Syt11 (Synaptotagmin-11) in Mus musculus [Q9R0N3]

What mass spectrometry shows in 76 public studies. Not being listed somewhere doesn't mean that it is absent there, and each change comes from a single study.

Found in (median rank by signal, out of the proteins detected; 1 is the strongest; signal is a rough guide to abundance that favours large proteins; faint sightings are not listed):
  cultured hippocampal neurons	no. 1200 of 4400 (1 study)
  primary neurons	no. 1900 of 9200 (1 study)
  spinal cord	no. 1900 of 5300 (2 studies, 1500 to 2200)
  hippocampal neurons	no. 2200 of 7300 (2 studies, 1800 to 2700)
  thalamus	no. 2900 of 8800 (1 study)
  cortical neurons	no. 2500 of 6500 (4 studies, 1900 to 3900)
  neural stem cells	no. 2700 of 6500 (2 studies, 2400 to 3000)
  cortex	no. 2900 of 6700 (1 study)
  cerebral cortex	no. 3000 of 6800 (7 studies, 2500 to 3800)
  dorsal root ganglion	no. 3300 of 7900 (3 studies, 2600 to 3600)
  brain	no. 3000 of 6100 (19 studies, middle half 2400 to 3600)
  prefrontal cortex	no. 3100 of 5600 (4 studies, 2900 to 3200)
  forebrain excitatory neurons	no. 2900 of 4700 (1 study)
  hypothalamus	no. 3600 of 7100 (3 studies, 2500 to 3700)
  striatum	no. 3600 of 7200 (4 studies, 3400 to 4500)
  sciatic nerve	no. 3700 of 7100 (2 studies, 3100 to 4200)
  cerebellum	no. 3600 of 6900 (3 studies, 3500 to 3700)
  hippocampus	no. 3500 of 6300 (14 studies, middle half 3000 to 3800)
  spinal cord stem cell cultures	no. 3400 of 4900 (1 study)
  MIN6 cells	no. 5500 of 8300 (1 study)

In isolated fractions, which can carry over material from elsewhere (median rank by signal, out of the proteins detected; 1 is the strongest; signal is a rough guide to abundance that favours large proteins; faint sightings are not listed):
  brain, extracellular vesicles	no. 750 of 3700 (1 study)
  cortical neuron neurites, neurites	no. 1400 of 4500 (1 study)
  cerebral cortex, synaptoneurosomes	no. 2400 of 8600 (1 study)

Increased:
  corpus callosum of mice; lysolecithin lesion at 7 dpi vs no injection: 1.6x (n=4)
  hippocampus of mice; 5xFAD vs wild type: 1.5x (n=6)
  sciatic nerve of 4-week-old female mice; spared nerve injury vs sham surgery, 7 days after: 1.5x (n=6)

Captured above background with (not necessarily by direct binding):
  anti-HA lysosome immunoprecipitates from mouse Neuro-2a neuroblastoma cells; TMEM192-3xHA anti-HA LysoIP vs untagged background, cells without human APOE: 7.5x (n=3)
  anti-HA lysosome immunoprecipitates from mouse Neuro-2a neuroblastoma cells; TMEM192-3xHA anti-HA LysoIP vs untagged background, cells expressing human APOE3: 15x (n=3)
  streptavidin pull-downs of TurboID-biotinylated proteins from mouse N2a neuroblastoma cells stably expressing TurboID, labelled with 50 µM biotin for 30 min; BIN1 isoform 1-TurboID vs cytosolic TurboID proximity labeling: 2.6x (n=3)